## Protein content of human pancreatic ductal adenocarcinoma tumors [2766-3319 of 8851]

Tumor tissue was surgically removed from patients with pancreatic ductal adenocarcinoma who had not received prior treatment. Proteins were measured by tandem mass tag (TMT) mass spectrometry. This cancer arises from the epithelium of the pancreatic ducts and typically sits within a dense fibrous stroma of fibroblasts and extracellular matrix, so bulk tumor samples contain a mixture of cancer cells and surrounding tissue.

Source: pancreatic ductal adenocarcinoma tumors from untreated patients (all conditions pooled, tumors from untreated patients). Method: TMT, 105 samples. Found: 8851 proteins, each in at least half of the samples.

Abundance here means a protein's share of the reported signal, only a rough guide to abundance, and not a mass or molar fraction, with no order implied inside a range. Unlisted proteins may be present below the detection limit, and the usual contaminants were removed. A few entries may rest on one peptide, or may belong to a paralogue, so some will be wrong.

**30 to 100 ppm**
- AASDHPPT (L-aminoadipate-semialdehyde dehydrogenase-phosphopantetheinyl transferase)
- ABI1 (Abl interactor 1)
- ACADS (Short-chain specific acyl-CoA dehydrogenase, mitochondrial)
- ACE (Angiotensin-converting enzyme)
- ACP2 (Lysosomal acid phosphatase)
- ACSF2 (Medium-chain acyl-CoA ligase ACSF2, mitochondrial)
- ACSF3 (Malonate--CoA ligase ACSF3, mitochondrial)
- ACSL4 (Long-chain-fatty-acid--CoA ligase 4)
- ACTR10 (Actin-related protein 10)
- ADA (Adenosine deaminase)
- ADARB1 (Double-stranded RNA-specific editase 1)
- ADGRE5 (Adhesion G protein-coupled receptor E5)
- ADI1 (Acireductone dioxygenase)
- ADPRS (ADP-ribosylhydrolase ARH3)
- AGFG2 (Arf-GAP domain and FG repeat-containing protein 2)
- AGK (Acylglycerol kinase, mitochondrial)
- AGO2 (Protein argonaute-2)
- AIDA (Axin interactor, dorsalization-associated protein)
- ALCAM (CD166 antigen)
- ALDH3A2 (Aldehyde dehydrogenase family 3 member A2)
- ALG2 (Alpha-1,3/1,6-mannosyltransferase ALG2)
- ANGPTL2 (Angiopoietin-related protein 2)
- ANK1 (Ankyrin-1)
- ANK3 (Ankyrin-3)
- AOX1 (Aldehyde oxidase)
- AP2S1 (AP-2 complex subunit sigma)
- APBB1IP (Amyloid beta A4 precursor protein-binding family B member 1-interacting protein)
- APP (Amyloid-beta precursor protein)
- ARF5 (ADP-ribosylation factor 5)
- ARHGEF12 (Rho guanine nucleotide exchange factor 12)
- ARHGEF16 (Rho guanine nucleotide exchange factor 16)
- ARRB2 (Beta-arrestin-2)
- ARSA (Arylsulfatase A)
- ASH2L (Set1/Ash2 histone methyltransferase complex subunit ASH2)
- ATE1 (Arginyl-tRNA--protein transferase 1)
- ATL2 (Atlastin-2)
- ATP11A (Phospholipid-transporting ATPase IH)
- ATP2B4 (Plasma membrane calcium-transporting ATPase 4)
- ATP2C1 (Calcium-transporting ATPase type 2C member 1)
- ATP6V0A1 (V-type proton ATPase 116 kDa subunit a 1)
- ATP6V1F (V-type proton ATPase subunit F)
- AZU1 (Azurocidin)
- BABAM2 (BRISC and BRCA1-A complex member 2)
- BAG1 (BAG family molecular chaperone regulator 1)
- BAG5 (BAG family molecular chaperone regulator 5)
- BAIAP2 (BAR/IMD domain-containing adapter protein 2)
- BCAS2 (Pre-mRNA-splicing factor SPF27)
- BCKDHB (2-oxoisovalerate dehydrogenase subunit beta, mitochondrial)
- BCL2L13 (Bcl-2-like protein 13)
- BOP1 (Ribosome biogenesis protein BOP1)
- BUD31 (Protein BUD31 homolog)
- C1RL (Complement C1r subcomponent-like protein)
- C4BPB (C4b-binding protein beta chain)
- CA13 (Carbonic anhydrase 13)
- CACNA2D1 (Voltage-dependent calcium channel subunit alpha-2/delta-1)
- CALCOCO1 (Calcium-binding and coiled-coil domain-containing protein 1)
- CAMK2G (Calcium/calmodulin-dependent protein kinase type II subunit gamma)
- CANT1 (Soluble calcium-activated nucleotidase 1)
- CAP2 (Adenylyl cyclase-associated protein 2)
- CAPN5 (Calpain-5)
- CARMIL1 (F-actin-uncapping protein LRRC16A)
- CARS2 (Probable cysteine--tRNA ligase, mitochondrial)
- CASP4 (Caspase-4)
- CASP7 (Caspase-7)
- CBX1 (Chromobox protein homolog 1)
- CC2D1B (Coiled-coil and C2 domain-containing protein 1B)
- CCDC9 (Coiled-coil domain-containing protein 9)
- CCDC93 (Coiled-coil domain-containing protein 93)
- CCN2 (CCN family member 2)
- CD248 (Endosialin)
- CD34 (Hematopoietic progenitor cell antigen CD34)
- CDC42BPA (Serine/threonine-protein kinase MRCK alpha)
- CDC42EP5 (Cdc42 effector protein 5)
- CDC73 (Parafibromin)
- CDH11 (Cadherin-11)
- CDH17 (Cadherin-17)
- CDK14 (Cyclin-dependent kinase 14)
- CDKN2AIP (CDKN2A-interacting protein)
- CES2 (Cocaine esterase)
- CFAP20 (Cilia- and flagella-associated protein 20)
- CHAMP1 (Chromosome alignment-maintaining phosphoprotein 1)
- CHD4 (Chromodomain-helicase-DNA-binding protein 4)
- CHDH (Choline dehydrogenase, mitochondrial)
- CHKB (Choline/ethanolamine kinase)
- CHMP3 (Charged multivesicular body protein 3)
- CIZ1 (Cip1-interacting zinc finger protein)
- CLASP1 (CLIP-associating protein 1)
- CLIC3 (Chloride intracellular channel protein 3)
- CLIC6 (Chloride intracellular channel protein 6)
- CMA1 (Chymase)
- CMTR1 (Cap-specific mRNA (nucleoside-2'-O-)-methyltransferase 1)
- CNOT2 (CCR4-NOT transcription complex subunit 2)
- CNOT3 (CCR4-NOT transcription complex subunit 3)
- COG3 (Conserved oligomeric Golgi complex subunit 3)
- COG4 (Conserved oligomeric Golgi complex subunit 4)
- COG6 (Conserved oligomeric Golgi complex subunit 6)
- COG7 (Conserved oligomeric Golgi complex subunit 7)
- COMMD2 (COMM domain-containing protein 2)
- COMMD9 (COMM domain-containing protein 9)
- COPS8 (COP9 signalosome complex subunit 8)
- COQ9 (Ubiquinone biosynthesis protein COQ9, mitochondrial)
- COX6A1 (Cytochrome c oxidase subunit 6A1, mitochondrial)
- CPB2 (Carboxypeptidase B2)
- CPOX (Oxygen-dependent coproporphyrinogen-III oxidase, mitochondrial)
- CPT1A (Carnitine O-palmitoyltransferase 1, liver isoform)
- CROCC (Rootletin)
- CRYBG1 (Beta/gamma crystallin domain-containing protein 1)
- CSPG4 (Chondroitin sulfate proteoglycan 4)
- CSTF1 (Cleavage stimulation factor subunit 1)
- CSTF2 (Cleavage stimulation factor subunit 2)
- CTPS1 (CTP synthase 1)
- CTPS2 (CTP synthase 2)
- CTR9 (RNA polymerase-associated protein CTR9 homolog)
- CTSL (Procathepsin L)
- CUTA (Protein CutA)
- CYBRD1 (Plasma membrane ascorbate-dependent reductase CYBRD1)
- CYP20A1 (Cytochrome P450 20A1)
- CYP51A1 (Lanosterol 14-alpha demethylase)
- DAD1 (Dolichyl-diphosphooligosaccharide--protein glycosyltransferase subunit DAD1)
- DCTN4 (Dynactin subunit 4)
- DCTN5 (Dynactin subunit 5)
- DCTPP1 (dCTP pyrophosphatase 1)
- DCUN1D1 (DCN1-like protein 1)
- DDX60 (Probable ATP-dependent RNA helicase DDX60)
- DGLUCY (D-glutamate cyclase, mitochondrial)
- DHX30 (ATP-dependent RNA helicase DHX30)
- DIAPH2 (Protein diaphanous homolog 2)
- DIDO1 (Death-inducer obliterator 1)
- DMD (Dystrophin)
- DNAJA3 (DnaJ homolog subfamily A member 3, mitochondrial)
- DNAJB12 (DnaJ homolog subfamily B member 12)
- DNAJC9 (DnaJ homolog subfamily C member 9)
- DNM1 (Dynamin-1)
- DOCK2 (Dedicator of cytokinesis protein 2)
- DPEP1 (Dipeptidase 1)
- DPP4 (Dipeptidyl peptidase 4)
- DR1 (Protein Dr1)
- EBNA1BP2 (Probable rRNA-processing protein EBP2)
- ECPAS (Proteasome adapter and scaffold protein ECM29)
- EDC3 (Enhancer of mRNA-decapping protein 3)
- EDC4 (Enhancer of mRNA-decapping protein 4)
- EI24 (Etoposide-induced protein 2.4 homolog)
- EIF1AX (Eukaryotic translation initiation factor 1A, X-chromosomal)
- EIF2B3 (Translation initiation factor eIF2B subunit gamma)
- EIF2B4 (Translation initiation factor eIF2B subunit delta)
- EIF4E2 (Eukaryotic translation initiation factor 4E type 2)
- EIF4G3 (Eukaryotic translation initiation factor 4 gamma 3)
- ELMO1 (Engulfment and cell motility protein 1)
- ELOA (Elongin-A)
- ELP1 (Elongator complex protein 1)
- EMC2 (ER membrane protein complex subunit 2)
- EMILIN2 (EMILIN-2)
- ENDOD1 (Endonuclease domain-containing 1 protein)
- ENSG00000118507
- ENSG00000123243
- ENSG00000160695
- ENSG00000161847
- EPHX2 (Bifunctional epoxide hydrolase 2)
- ERC1 (ELKS/Rab6-interacting/CAST family member 1)
- ERGIC3 (Endoplasmic reticulum-Golgi intermediate compartment protein 3)
- ERLEC1 (Endoplasmic reticulum lectin 1)
- ERLIN1 (Erlin-1)
- ERP27 (Endoplasmic reticulum resident protein 27)
- EXOC6B (Exocyst complex component 6B)
- EXOSC9 (Exosome complex component RRP45)
- F10 (Coagulation factor X)
- F11 (Coagulation factor XI)
- FAM107B (Protein FAM107B)
- FAM114A2 (Protein FAM114A2)
- FAM50A (Protein FAM50A)
- FAM98A (Protein FAM98A)
- FAM98B (Protein FAM98B)
- FECH (Ferrochelatase, mitochondrial)
- FES (Tyrosine-protein kinase Fes/Fps)
- FGD4 (FYVE, RhoGEF and PH domain-containing protein 4)
- FIP1L1 (Pre-mRNA 3'-end-processing factor FIP1)
- FKBP1B (Peptidyl-prolyl cis-trans isomerase FKBP1B)
- FKBP8 (Peptidyl-prolyl cis-trans isomerase FKBP8)
- FLT1 (Vascular endothelial growth factor receptor 1)
- FMNL2 (Formin-like protein 2)
- FN3K (Fructosamine-3-kinase)
- FNDC3B (Fibronectin type III domain-containing protein 3B)
- FOLR2 (Folate receptor beta)
- FYB1 (FYN-binding protein 1)
- FYCO1 (FYVE and coiled-coil domain-containing protein 1)
- GALNT3 (Polypeptide N-acetylgalactosaminyltransferase 3)
- GAPVD1 (GTPase-activating protein and VPS9 domain-containing protein 1)
- GCC2 (GRIP and coiled-coil domain-containing protein 2)
- GCLM (Glutamate--cysteine ligase regulatory subunit)
- GIT1 (ARF GTPase-activating protein GIT1)
- GLA (Alpha-galactosidase A)
- GLB1 (Beta-galactosidase)
- GLYR1 (Cytokine-like nuclear factor N-PAC)
- GNA13 (Guanine nucleotide-binding protein subunit alpha-13)
- GNAI3 (Guanine nucleotide-binding protein G(i) subunit alpha-3)
- GNL1 (Guanine nucleotide-binding protein-like 1)
- GNL3 (Guanine nucleotide-binding protein-like 3)
- GNPNAT1 (Glucosamine 6-phosphate N-acetyltransferase)
- GOLGA5 (Golgin subfamily A member 5)
- GOLM2 (Protein GOLM2)
- GOLPH3L (Golgi phosphoprotein 3-like)
- GPC6 (Glypican-6)
- GRK2 (Beta-adrenergic receptor kinase 1)
- GSDMB (Gasdermin-B)
- GSDME (Gasdermin-E)
- GSTZ1 (Maleylacetoacetate isomerase)
- GTF2A2 (Transcription initiation factor IIA subunit 2)
- GTF3C1 (General transcription factor 3C polypeptide 1)
- GUCY1B1 (Guanylate cyclase soluble subunit beta-1)
- H2AC21 (Histone H2A type 2-B)
- HARS2 (Histidine--tRNA ligase, mitochondrial)
- HDAC2 (Histone deacetylase 2)
- HDHD3 (Haloacid dehalogenase-like hydrolase domain-containing protein 3)
- HEATR5B (HEAT repeat-containing protein 5B)
- HERC4 (Probable E3 ubiquitin-protein ligase HERC4)
- HLTF (Helicase-like transcription factor)
- HMBOX1 (Homeobox-containing protein 1)
- HMBS (Porphobilinogen deaminase)
- HMGB3 (High mobility group protein B3)
- HMGCS1 (Hydroxymethylglutaryl-CoA synthase, cytoplasmic)
- HMGCS2 (Hydroxymethylglutaryl-CoA synthase, mitochondrial)
- HMOX2 (Heme oxygenase 2)
- HOPX (Homeodomain-only protein)
- HPR (Haptoglobin-related protein)
- HS1BP3 (HCLS1-binding protein 3)
- HSBP1 (Heat shock factor-binding protein 1)
- HSD17B2 (17-beta-hydroxysteroid dehydrogenase type 2)
- HSD17B8 ((3R)-3-hydroxyacyl-CoA dehydrogenase)
- HTRA3 (Serine protease HTRA3)
- HYPK (Huntingtin-interacting protein K)
- IGFBP2 (Insulin-like growth factor-binding protein 2)
- IGHV3-15 (Immunoglobulin heavy variable 3-15)
- IGHV3-35 (Probable non-functional immunoglobulin heavy variable 3-35)
- IGKV2D-29 (Immunoglobulin kappa variable 2D-29)
- IGKV3D-20 (Immunoglobulin kappa variable 3D-20)
- IGLV1-47 (Immunoglobulin lambda variable 1-47)
- IGLV3-9 (Immunoglobulin lambda variable 3-9)
- ILKAP (Integrin-linked kinase-associated serine/threonine phosphatase 2C)
- IMPDH1 (Inosine-5'-monophosphate dehydrogenase 1)
- INPP5K (Inositol polyphosphate 5-phosphatase K)
- IQSEC1 (IQ motif and SEC7 domain-containing protein 1)
- IRAK4 (Interleukin-1 receptor-associated kinase 4)
- IREB2 (Iron-responsive element-binding protein 2)
- IRF3 (Interferon regulatory factor 3)
- IRGQ (Immunity-related GTPase family Q protein)
- IRS1 (Insulin receptor substrate 1)
- ITGB5 (Integrin beta-5)
- ITGB6 (Integrin beta-6)
- ITGBL1 (Integrin beta-like protein 1)
- ITPR2 (Inositol 1,4,5-trisphosphate-gated calcium channel ITPR2)
- ITPRID2 (Protein ITPRID2)
- KDM1A (Lysine-specific histone demethylase 1A)
- KIFBP (KIF-binding protein)
- KLC4 (Kinesin light chain 4)
- KPNA1 (Importin subunit alpha-5)
- KPNA6 (Importin subunit alpha-7)
- L3HYPDH (Trans-3-hydroxy-L-proline dehydratase)
- LAMC3 (Laminin subunit gamma-3)
- LAMTOR3 (Ragulator complex protein LAMTOR3)
- LAMTOR4 (Ragulator complex protein LAMTOR4)
- LARP7 (La-related protein 7)
- LCLAT1 (Lysocardiolipin acyltransferase 1)
- LCMT1 (Leucine carboxyl methyltransferase 1)
- LCP2 (Lymphocyte cytosolic protein 2)
- LEMD3 (Inner nuclear membrane protein Man1)
- LIG3 (DNA ligase 3)
- LIMCH1 (LIM and calponin homology domains-containing protein 1)
- LIMD1 (LIM domain-containing protein 1)
- LNPEP (Leucyl-cystinyl aminopeptidase)
- LOXL2 (Lysyl oxidase homolog 2)
- LRCH4 (Leucine-rich repeat and calponin homology domain-containing protein 4)
- LRRC40 (Leucine-rich repeat-containing protein 40)
- LSM12 (Protein LSM12)
- LTBP3 (Latent-transforming growth factor beta-binding protein 3)
- LYRM2 (LYR motif-containing protein 2)
- MAP2K3 (Dual specificity mitogen-activated protein kinase kinase 3)
- MAPK13 (Mitogen-activated protein kinase 13)
- MAPKAPK2 (MAP kinase-activated protein kinase 2)
- MBOAT7 (Membrane-bound acylglycerophosphatidylinositol O-acyltransferase MBOAT7)
- MCM3 (DNA replication licensing factor MCM3)
- MCRIP1 (Mapk-regulated corepressor-interacting protein 1)
- MCTS1 (Malignant T-cell-amplified sequence 1)
- MECR (Enoyl-[acyl-carrier-protein] reductase, mitochondrial)
- MED29 (Mediator of RNA polymerase II transcription subunit 29)
- MEMO1 (Protein MEMO1)
- MFAP1 (Microfibrillar-associated protein 1)
- MICU2 (Calcium uptake protein 2, mitochondrial)
- MIDEAS (Mitotic deacetylase-associated SANT domain protein)
- MIPEP (Mitochondrial intermediate peptidase)
- MKI67 (Proliferation marker protein Ki-67)
- MPP1 (55 kDa erythrocyte membrane protein)
- MROH1 (Maestro heat-like repeat-containing protein family member 1)
- MRPL13 (Large ribosomal subunit protein uL13m)
- MRPL9 (Large ribosomal subunit protein bL9m)
- MRPS5 (Small ribosomal subunit protein uS5m)
- MSH3 (DNA mismatch repair protein Msh3)
- MSLN (Mesothelin)
- MTX2 (Metaxin-2)
- MYO5C (Unconventional myosin-Vc)
- NADK2 (NAD kinase 2, mitochondrial)
- NAT10 (RNA cytidine acetyltransferase)
- NBDY (Negative regulator of P-body association)
- NCBP2 (Nuclear cap-binding protein subunit 2)
- NCF4 (Neutrophil cytosol factor 4)
- NCK1 (SH2/SH3 adapter protein NCK1)
- NCK2 (Cytoplasmic protein NCK2)
- NCOA5 (Nuclear receptor coactivator 5)
- NCOR2 (Nuclear receptor corepressor 2)
- NDRG3 (Protein NDRG3)
- NDUFA3 (NADH dehydrogenase [ubiquinone] 1 alpha subcomplex subunit 3)
- NDUFAF2 (NADH dehydrogenase [ubiquinone] 1 alpha subcomplex assembly factor 2)
- NDUFB7 (NADH dehydrogenase [ubiquinone] 1 beta subcomplex subunit 7)
- NDUFB9 (NADH dehydrogenase [ubiquinone] 1 beta subcomplex subunit 9)
- NDUFV3 (NADH dehydrogenase [ubiquinone] flavoprotein 3, mitochondrial)
- NECAP1 (Adaptin ear-binding coat-associated protein 1)
- NEMF (Ribosome quality control complex subunit NEMF)
- NFIC (Nuclear factor 1 C-type)
- NFU1 (NFU1 iron-sulfur cluster scaffold homolog, mitochondrial)
- NHERF2 (Na(+)/H(+) exchange regulatory cofactor NHE-RF2)
- NHSL3 (NHS-like protein 3)
- NLRC4 (NLR family CARD domain-containing protein 4)
- NMES1 (Normal mucosa of esophagus-specific gene 1 protein)
- NOC2L (Nucleolar complex protein 2 homolog)
- NOP2 (28S rRNA (cytosine(4447)-C(5))-methyltransferase)
- NOSIP (Nitric oxide synthase-interacting protein)
- NPEPL1 (Probable aminopeptidase NPEPL1)
- NRDC (Nardilysin)
- NRP1 (Neuropilin-1)
- NT5E (5'-nucleotidase)
- NTPCR (Cancer-related nucleoside-triphosphatase)
- NUBP1 (Cytosolic Fe-S cluster assembly factor NUBP1)
- NUDT9 (ADP-ribose pyrophosphatase, mitochondrial)
- NUMBL (Numb-like protein)
- NUP107 (Nuclear pore complex protein Nup107)
- NUP133 (Nuclear pore complex protein Nup133)
- NUP210 (Nuclear pore membrane glycoprotein 210)
- NUP37 (Nucleoporin Nup37)
- NUP88 (Nuclear pore complex protein Nup88)
- OCRL (Inositol polyphosphate 5-phosphatase OCRL)
- OGFR (Opioid growth factor receptor)
- OSBPL3 (Oxysterol-binding protein-related protein 3)
- OXR1 (Oxidation resistance protein 1)
- PAF1 (RNA polymerase II-associated factor 1 homolog)
- PAK4 (Serine/threonine-protein kinase PAK 4)
- PARP10 (Protein mono-ADP-ribosyltransferase PARP10)
- PARP12 (Protein mono-ADP-ribosyltransferase PARP12)
- PAWR (PRKC apoptosis WT1 regulator protein)
- PBRM1 (Protein polybromo-1)
- PCCA (Propionyl-CoA carboxylase alpha chain, mitochondrial)
- PCCB (Propionyl-CoA carboxylase beta chain, mitochondrial)
- PCID2 (PCI domain-containing protein 2)
- PDCD11 (Protein RRP5 homolog)
- PDE12 (2',5'-phosphodiesterase 12)
- PDS5A (Sister chromatid cohesion protein PDS5 homolog A)
- PELO (Protein pelota homolog)
- PGAM5 (Serine/threonine-protein phosphatase PGAM5, mitochondrial)
- PGGT1B (Geranylgeranyl transferase type-1 subunit beta)
- PGRMC2 (Membrane-associated progesterone receptor component 2)
- PI4KA (Phosphatidylinositol 4-kinase alpha)
- PIBF1 (Progesterone-induced-blocking factor 1)
- PIP5K1C (Phosphatidylinositol 4-phosphate 5-kinase type-1 gamma)
- PKN1 (Serine/threonine-protein kinase N1)
- PLA2G2A (Phospholipase A2, membrane associated)
- PLAC9 (Placenta-specific protein 9)
- PLAT (Tissue-type plasminogen activator)
- PLCG1 (1-phosphatidylinositol 4,5-bisphosphate phosphodiesterase gamma-1)
- PLEKHA6 (Pleckstrin homology domain-containing family A member 6)
- PLEKHA7 (Pleckstrin homology domain-containing family A member 7)
- PLEKHF1 (Pleckstrin homology domain-containing family F member 1)
- PLEKHF2 (Pleckstrin homology domain-containing family F member 2)
- PLEKHM2 (Pleckstrin homology domain-containing family M member 2)
- PLEKHO2 (Pleckstrin homology domain-containing family O member 2)
- POFUT1 (GDP-fucose protein O-fucosyltransferase 1)
- POLR2C (DNA-directed RNA polymerase II subunit RPB3)
- POLR2E (DNA-directed RNA polymerases I, II, and III subunit RPABC1)
- PPHLN1 (Periphilin-1)
- PPM1H (Protein phosphatase 1H)
- PPP1R10 (Serine/threonine-protein phosphatase 1 regulatory subunit 10)
- PPP1R21 (Protein phosphatase 1 regulatory subunit 21)
- PPP2CB (Serine/threonine-protein phosphatase 2A catalytic subunit beta isoform)
- PPP2R2A (Serine/threonine-protein phosphatase 2A 55 kDa regulatory subunit B alpha isoform)
- PPP4R2 (Serine/threonine-protein phosphatase 4 regulatory subunit 2)
- PPP4R3A (Serine/threonine-protein phosphatase 4 regulatory subunit 3A)
- PPP6R1 (Serine/threonine-protein phosphatase 6 regulatory subunit 1)
- PPP6R3 (Serine/threonine-protein phosphatase 6 regulatory subunit 3)
- PPWD1 (Peptidylprolyl isomerase domain and WD repeat-containing protein 1)
- PRCC (Proline-rich protein PRCC)
- PRKACB (cAMP-dependent protein kinase catalytic subunit beta)
- PRKAG1 (5'-AMP-activated protein kinase subunit gamma-1)
- PRKAR2B (cAMP-dependent protein kinase type II-beta regulatory subunit)
- PRKCH (Protein kinase C eta type)
- PRP4K (Serine/threonine-protein kinase PRP4 homolog)
- PRPF3 (U4/U6 small nuclear ribonucleoprotein Prp3)
- PRPF38B (Pre-mRNA-splicing factor 38B)
- PRPSAP2 (Phosphoribosyl pyrophosphate synthase-associated protein 2)
- PRRC2A (Protein PRRC2A)
- PRTN3 (Myeloblastin)
- PTGS1 (Prostaglandin G/H synthase 1)
- PTTG1IP (Pituitary tumor-transforming gene 1 protein-interacting protein)
- PYCR2 (Pyrroline-5-carboxylate reductase 2)
- PYM1 (Partner of Y14 and mago)
- QKI (KH domain-containing RNA-binding protein QKI)
- QPRT (Nicotinate-nucleotide pyrophosphorylase [carboxylating])
- RAB11B (Ras-related protein Rab-11B)
- RAB23 (Ras-related protein Rab-23)
- RAB31 (Ras-related protein Rab-31)
- RAB3GAP1 (Rab3 GTPase-activating protein catalytic subunit)
- RAB4A (Ras-related protein Rab-4A)
- RAB5A (Ras-related protein Rab-5A)
- RABEP2 (Rab GTPase-binding effector protein 2)
- RABGAP1 (Rab GTPase-activating protein 1)
- RABGGTA (Geranylgeranyl transferase type-2 subunit alpha)
- RABL6 (Rab-like protein 6)
- RAD21 (Double-strand-break repair protein rad21 homolog)
- RAPH1 (Ras-associated and pleckstrin homology domains-containing protein 1)
- RBM12B (RNA-binding protein 12B)
- RECK (Reversion-inducing cysteine-rich protein with Kazal motifs)
- REPS1 (RalBP1-associated Eps domain-containing protein 1)
- RFTN1 (Raftlin)
- RGS10 (Regulator of G-protein signaling 10)
- RHBDF1 (Inactive rhomboid protein 1)
- RIC8A (Chaperone Ric-8A)
- RIDA (2-iminobutanoate/2-iminopropanoate deaminase)
- RIMOC1 (RAB7A-interacting MON1-CCZ1 complex subunit 1)
- RIOK3 (Serine/threonine-protein kinase RIO3)
- RNASE4 (Ribonuclease 4)
- RNF113A (E3 ubiquitin-protein ligase RNF113A)
- RNMT (mRNA cap guanine-N(7) methyltransferase)
- RPAP3 (RNA polymerase II-associated protein 3)
- RPF2 (Ribosome production factor 2 homolog)
- RPL35 (Large ribosomal subunit protein uL29)
- RRAGC (Ras-related GTP-binding protein C)
- RRM1 (Ribonucleoside-diphosphate reductase large subunit)
- RRP12 (RRP12-like protein)
- RTF1 (RNA polymerase-associated protein RTF1 homolog)
- RUSF1 (RUS family member 1)
- SAMM50 (Sorting and assembly machinery component 50 homolog)
- SAP30BP (SAP30-binding protein)
- SAR1B (Small COPII coat GTPase SAR1B)
- SCAMP1 (Secretory carrier-associated membrane protein 1)
- SCG5 (Neuroendocrine protein 7B2)
- SDC2 (Syndecan-2)
- SDCBP2 (Syntenin-2)
- SEC24A (Protein transport protein Sec24A)
- SEC63 (Translocation protein SEC63 homolog)
- SEL1L2 (Protein sel-1 homolog 2)
- SELENOW (Selenoprotein W)
- SEMG2 (Semenogelin-2)
- SEPTIN10 (Septin-10)
- SETD7 (Histone-lysine N-methyltransferase SETD7)
- SETDB1 (Histone-lysine N-methyltransferase SETDB1)
- SFSWAP (Splicing factor, suppressor of white-apricot homolog)
- SGPL1 (Sphingosine-1-phosphate lyase 1)
- SH3BGRL2 (SH3 domain-binding glutamic acid-rich-like protein 2)
- SH3PXD2A (SH3 and PX domain-containing protein 2A)
- SHMT1 (Serine hydroxymethyltransferase, cytosolic)
- SIAE (Sialate O-acetylesterase)
- SLC12A2 (Solute carrier family 12 member 2)
- SLC25A13 (Electrogenic aspartate/glutamate antiporter SLC25A13, mitochondrial)
- SLC25A20 (Mitochondrial carnitine/acylcarnitine carrier protein)
- SLC4A1AP (Kanadaptin)
- SLMAP (Sarcolemmal membrane-associated protein)
- SMAP1 (Stromal membrane-associated protein 1)
- SNAP29 (Synaptosomal-associated protein 29)
- SNF8 (Vacuolar-sorting protein SNF8)
- SP1 (Transcription factor Sp1)
- SPTBN2 (Spectrin beta chain, non-erythrocytic 2)
- SPTLC1 (Serine palmitoyltransferase 1)
- SRPX2 (Sushi repeat-containing protein SRPX2)
- ST14 (Suppressor of tumorigenicity 14 protein)
- STAM (Signal transducing adapter molecule 1)
- STAMBP (STAM-binding protein)
- STIM1 (Stromal interaction molecule 1)
- STRN3 (Striatin-3)
- STUB1 (E3 ubiquitin-protein ligase CHIP)
- STX4 (Syntaxin-4)
- STX5 (Syntaxin-5)
- SUGP2 (SURP and G-patch domain-containing protein 2)
- SUMO3 (Small ubiquitin-related modifier 3)
- SUPT6H (Transcription elongation factor SPT6)
- SYMPK (Symplekin)
- SYNGR2 (Synaptogyrin-2)
- SYVN1 (E3 ubiquitin-protein ligase synoviolin)
- TACC1 (Transforming acidic coiled-coil-containing protein 1)
- TAP1 (Antigen peptide transporter 1)
- TBC1D10B (TBC1 domain family member 10B)
- TBC1D15 (TBC1 domain family member 15)
- TBC1D5 (TBC1 domain family member 5)
- TBC1D8B (TBC1 domain family member 8B)
- TBC1D9B (TBC1 domain family member 9B)
- TBCK (TBC domain-containing protein kinase-like protein)
- TBRG4 (FAST kinase domain-containing protein 4)
- TBXAS1 (Thromboxane-A synthase)
- TCN1 (Transcobalamin-1)
- THBS3 (Thrombospondin-3)
- TIMM13 (Mitochondrial import inner membrane translocase subunit Tim13)
- TIMM50 (Mitochondrial import inner membrane translocase subunit TIM50)
- TIMM8A (Mitochondrial import inner membrane translocase subunit Tim8 A)
- TMED3 (Transmembrane emp24 domain-containing protein 3)
- TMED5 (Transmembrane emp24 domain-containing protein 5)
- TMEM11 (Transmembrane protein 11, mitochondrial)
- TMEM214 (Transmembrane protein 214)
- TMEM245 (Transmembrane protein 245)
- TMEM63A (Mechanosensitive cation channel TMEM63A)
- TMF1 (TATA element modulatory factor)
- TNFAIP2 (Tumor necrosis factor alpha-induced protein 2)
- TNPO3 (Transportin-3)
- TRADD (Tumor necrosis factor receptor type 1-associated DEATH domain protein)
- TRAM1 (Translocating chain-associated membrane protein 1)
- TRAPPC3 (Trafficking protein particle complex subunit 3)
- TRIO (Triple functional domain protein)
- TRIP12 (E3 ubiquitin-protein ligase TRIP12)
- TRMT10C (tRNA methyltransferase 10 homolog C)
- TSR1 (Pre-rRNA-processing protein TSR1 homolog)
- TTC39C (Tetratricopeptide repeat protein 39C)
- TUBB2A (Tubulin beta-2A chain)
- TXN2 (Thioredoxin, mitochondrial)
- TXNL4A (Thioredoxin-like protein 4A)
- TXNRD2 (Thioredoxin reductase 2, mitochondrial)
- UAP1L1 (UDP-N-acetylhexosamine pyrophosphorylase-like protein 1)
- UBE2H (Ubiquitin-conjugating enzyme E2 H)
- UBE2L6 (Ubiquitin/ISG15-conjugating enzyme E2 L6)
- UBE3A (Ubiquitin-protein ligase E3A)
- UBQLN2 (Ubiquilin-2)
- UBR7 (Putative E3 ubiquitin-protein ligase UBR7)
- UBXN6 (UBX domain-containing protein 6)
- UHRF2 (E3 ubiquitin-protein ligase UHRF2)
- UNK (RING finger protein unkempt homolog)
- UQCRH (Cytochrome b-c1 complex subunit 6, mitochondrial)
- VAV1 (Proto-oncogene vav)
- VCPIP1 (Deubiquitinating protein VCPIP1)
- VKORC1 (Vitamin K epoxide reductase complex subunit 1)
- VPS16 (Vacuolar protein sorting-associated protein 16 homolog)
- VPS35L (VPS35 endosomal protein-sorting factor-like)
- VPS4A (Vacuolar protein sorting-associated protein 4A)
- VPS50 (Syndetin)
- VPS53 (Vacuolar protein sorting-associated protein 53 homolog)
- VPS8 (Vacuolar protein sorting-associated protein 8 homolog)
- VRK1 (Serine/threonine-protein kinase VRK1)
- WAPL (Wings apart-like protein homolog)
- WAS (Actin nucleation-promoting factor WAS)
- WDR12 (Ribosome biogenesis protein WDR12)
- WDR18 (WD repeat-containing protein 18)
- WDR33 (pre-mRNA 3' end processing protein WDR33)
- WDR37 (WD repeat-containing protein 37)
- WDR5 (WD repeat-containing protein 5)
- WIPF2 (WAS/WASL-interacting protein family member 2)
- YARS2 (Tyrosine--tRNA ligase, mitochondrial)
- YBX3 (Y-box-binding protein 3)
- YTHDC1 (YTH domain-containing protein 1)
- ZC3H4 (Zinc finger CCCH domain-containing protein 4)
- ZC3H7A (Zinc finger CCCH domain-containing protein 7A)
- ZEB2 (Zinc finger E-box-binding homeobox 2)
- ZNF622 (Cytoplasmic 60S subunit biogenesis factor ZNF622)